## Sirt1 – NAD-dependent protein deacetylase sirtuin-1, Rattus norvegicus

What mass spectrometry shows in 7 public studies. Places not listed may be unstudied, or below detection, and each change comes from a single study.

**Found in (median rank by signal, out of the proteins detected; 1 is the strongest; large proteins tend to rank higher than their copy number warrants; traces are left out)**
spermatocytes — rank 1500 of 4300 (1 study)
spermatids — rank 1500 of 4200 (1 study)
heart primordium — rank 2300 of 7200 (1 study)
primitive heart tube — rank 2700 of 7100 (1 study)
testis — rank 2500 of 4200 (2 studies, 1900 to 3100)
R28 cells — rank 2600 of 4200 (1 study)
Sertoli cells — rank 2700 of 4400 (1 study)
INS-1E cells — rank 5100 of 10000 (1 study)

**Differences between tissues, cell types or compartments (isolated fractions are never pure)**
membrane fraction vs total lysate [Rattus norvegicus INS-1E cells]: 7.3× lower (n=3)
nucleus vs total lysate [Rattus norvegicus INS-1E cells]: 6.7× lower (n=3)

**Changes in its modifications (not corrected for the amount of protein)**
T338 phosphorylation (A0A0G2JZ79): hyperosmotic stress vs untreated [differentiated rat L6 myotubes]: 6.8× lower (n=3)